Proteins of human serum in the Triton X-114 aqueous phase captured by nanodiamonds at pH 7

Human serum was split by Triton X-114 cloud-point separation into a detergent-rich and an aqueous phase. The aqueous phase was first stripped of proteins that bind nanodiamonds at pH 11. It was then brought to neutral pH and captured again on fresh nanodiamonds, which were digested for label-free LC-MS/MS.

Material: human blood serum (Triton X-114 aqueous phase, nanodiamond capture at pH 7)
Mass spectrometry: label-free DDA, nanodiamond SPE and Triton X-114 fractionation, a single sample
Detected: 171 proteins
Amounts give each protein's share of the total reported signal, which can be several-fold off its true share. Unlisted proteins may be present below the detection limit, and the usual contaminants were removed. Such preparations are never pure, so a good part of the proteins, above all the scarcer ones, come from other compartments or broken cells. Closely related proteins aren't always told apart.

gene	share (%)	annotated in
ALB	22	secreted
TF	10	secreted
APOA1	6.1	secreted
C3	5.8	secreted and cell surface
HP	5	secreted
IGHG1	4.2	secreted and cell membrane
A2M	3.7	secreted
P0DOX7	3.3	secreted and cell membrane
CFB	2.7	secreted and cell surface
SERPINA1	2.5	secreted and endoplasmic reticulum
IGHA1	2.5	secreted and cell membrane
HBB	2	
IGLC3	2	secreted and cell membrane
IGHG2	1.8	secreted and cell membrane
HRG	1.7	secreted
KNG1	1.5	secreted and extracellular space
APOB	1.5	cytoplasm and secreted
TTR	1.4	secreted and cytoplasm
HPX	1.4	secreted
ITIH2	1.3	secreted
PLG	1.3	secreted
IGHG3	1.2	secreted and cell membrane
AHSG	0.98	secreted
ITIH1	0.94	secreted
HBA1	0.89	
CP	0.83	secreted
C4A	0.77	secreted and synapse
GSN	0.69	cytoplasm and cytoskeleton
ITIH4	0.66	secreted
APOH	0.57	secreted
CLU	0.54	secreted and cytoplasm
F12	0.54	secreted
APOE	0.51	secreted and extracellular space
PPBP	0.48	secreted
F2	0.45	secreted and extracellular space
APOC3	0.37	secreted
APOA4	0.36	secreted
FGA	0.33	secreted
AMBP	0.28	secreted and endoplasmic reticulum
IGHM	0.26	secreted and cell membrane
A1BG	0.26	secreted
KLKB1	0.25	secreted
SERPINF1	0.23	secreted and melanosome
IGHG4	0.23	secreted and cell membrane
GC	0.21	secreted
SERPIND1	0.2	
APOA2	0.19	secreted
CLEC3B	0.19	secreted
IGKC	0.19	secreted and cell membrane
IGKV3-20	0.15	secreted and cell membrane
SERPING1	0.14	secreted
IGKV2-30	0.13	secreted and cell membrane
C6	0.13	secreted and target cell membrane
SERPINC1	0.13	secreted and extracellular space
PGLYRP2	0.12	secreted and membrane
IGLL5/IGLC1	0.099	secreted and cell membrane
SELENOP	0.097	secreted
P0DOX2	0.092	secreted and cell membrane
VTN	0.088	secreted and extracellular space
SERPINA3	0.076	secreted
CFI	0.074	secreted and extracellular space
APOC1	0.066	secreted
HPR	0.062	secreted
SERPINA4	0.059	secreted
C9	0.056	secreted and target cell membrane
C2	0.048	secreted and cell surface
AGT	0.044	secreted
C7	0.044	secreted and target cell membrane
IGKV3-11/IGKV3D-11	0.043	secreted and cell membrane
GPX3	0.041	secreted
IGHV3-7/IGHV3-21/IGHV3-48/…	0.039	secreted and cell membrane
SERPINF2	0.038	secreted
CPB2	0.038	secreted
IGHV3-74	0.037	secreted and cell membrane
RBP4	0.037	secreted
IGHV3-15	0.034	secreted and cell membrane
IGLV1-47/IGLV1-44	0.032	secreted and cell membrane
IGKV4-1	0.031	secreted and cell membrane
SERPINA5	0.031	secreted and extracellular space
ECM1	0.03	secreted and extracellular space
PON1	0.028	secreted and extracellular space
IGFALS	0.028	secreted and extracellular space
C8G	0.028	secreted and target cell membrane
IGHV3-23	0.028	secreted and cell membrane
S100A9	0.027	secreted and cytoplasm
CPN1	0.025	secreted and extracellular space
F11	0.025	secreted
APCS	0.025	secreted
IGHV6-1	0.024	secreted and cell membrane
CD5L	0.023	secreted and cytoplasm
C8B	0.022	secreted and target cell membrane
IGHV4-38-2/IGHV4-30-4/IGHV4-61/…	0.021	secreted and cell membrane
C8A	0.019	secreted and target cell membrane
IGLV3-21/IGLV3-9	0.019	secreted and cell membrane
AZGP1	0.017	secreted
IGF2	0.015	secreted
S100A8	0.015	secreted and cytoplasm
F9	0.015	secreted
IGFBP3	0.014	secreted and nucleus
LYZ	0.014	secreted
IGHV1-3	0.013	secreted and cell membrane
C4B	0.013	secreted and synapse
QSOX1	0.013	Golgi and secreted
AFM	0.013	secreted
IGLV7-43/IGLV7-46	0.012	secreted and cell membrane
F13B	0.012	secreted
HBD	0.012	
ORM1	0.012	secreted
APOL1	0.012	secreted
FBLN1	0.012	secreted and extracellular space
CFD	0.011	secreted
CST3	0.011	secreted
IGHV3-49	0.011	secreted and cell membrane
IGLV3-10	0.011	secreted and cell membrane
IGHV3-43D/IGHV3-43	0.011	secreted and cell membrane
IGHV1-18	0.011	secreted and cell membrane
IGKV1-17	0.01	secreted and cell membrane
IGHV3-72	0.0095	secreted and cell membrane
IGKV2-24	0.0087	secreted and cell membrane
IGKV6D-21	0.0087	secreted and cell membrane
IGHV3-64D	0.0083	secreted and cell membrane
IGLV3-19	0.0079	secreted and cell membrane
PROS1	0.0075	secreted
IGLV1-40	0.0073	secreted and cell membrane
PROC	0.0069	secreted and Golgi
F5	0.0067	secreted
JCHAIN	0.0067	secreted
PF4	0.0057	secreted
IGHV5-51	0.0056	secreted and cell membrane
IGKV3-15/IGKV3D-7	0.0053	secreted and cell membrane
PFN1	0.0047	cytoplasm and cytoskeleton
F10	0.0047	secreted
IGKV1-33/IGKV1D-33	0.0038	secreted and cell membrane
APOD	0.0038	secreted
IGKV1-8/IGKV1-9/IGKV1-27	0.0037	secreted and cell membrane
IGLV8-61	0.0035	secreted and cell membrane
LUM	0.0034	secreted and extracellular space
IGLV4-69	0.0033	secreted and cell membrane
P0DOX6	0.0031	secreted and cell membrane
IGLV1-51	0.003	secreted and cell membrane
FETUB	0.0028	secreted
IGLC7	0.0026	secreted and cell membrane
IGKV2D-29/IGKV2-29/IGKV2D-26	0.0026	secreted and cell membrane
CAT	0.0024	peroxisome
LBP	0.0024	secreted and cytoplasmic granule membrane
IGHV3-13	0.0021	secreted and cell membrane
SERPINA7	0.0018	secreted
PPIA	0.0017	cytoplasm and secreted
IGLV3-27	0.0016	secreted and cell membrane
IGHV2-26	0.0016	secreted and cell membrane
FGG	0.0016	secreted
PRG4	0.0015	secreted
ACTG1/ACTB	0.0015	cytoplasm and cytoskeleton
SERPINA10	0.0014	secreted
FCN3	0.0014	secreted
CFL1	0.0014	nucleus and cytoplasm
SAA1	0.0013	secreted
FGB	0.0013	secreted
B2M	0.0011	secreted and cell surface
CA1	0.0011	cytoplasm
APOC2	0.00082	secreted
HSPG2	0.0008	secreted and extracellular space
LCAT	0.0007	secreted
PKM	0.00069	cytoplasm and nucleus
APOC4	0.00066	secreted
EFEMP1	0.00065	secreted and extracellular space
SERPINA6	0.00064	secreted
ALDOA	0.00054	cytoplasm and myofibril
CAMP	0.00049	secreted and vesicle
IGLV5-45/IGLV5-39	0.00045	secreted and cell membrane
P0DOX3	0.00044	secreted and cell membrane

The composition resembles whole serum, led by albumin, serotransferrin, apolipoprotein A-I, complement C3 and haptoglobin. Hemoglobin beta and alpha chains are prominent, which points to some red-cell lysis in the serum sample.